**cnk (Connector enhancer of KSR protein CNK), Drosophila melanogaster**

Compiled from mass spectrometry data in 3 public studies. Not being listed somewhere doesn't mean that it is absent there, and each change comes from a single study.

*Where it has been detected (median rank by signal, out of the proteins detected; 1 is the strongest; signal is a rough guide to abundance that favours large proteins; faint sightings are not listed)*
prepupa [rank 4500 of 6900 (1 study)]

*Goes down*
Fl(2)d knockdown vs lacZ control knockdown — Drosophila S2R+ cells — 1.6-fold (n=4)

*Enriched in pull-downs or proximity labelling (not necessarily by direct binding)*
MIM-Emerald pull-down vs yw control pull-down — anti-GFP pull-downs from salivary glands of third instar Drosophila melanogaster larvae — 4.3-fold (n=4)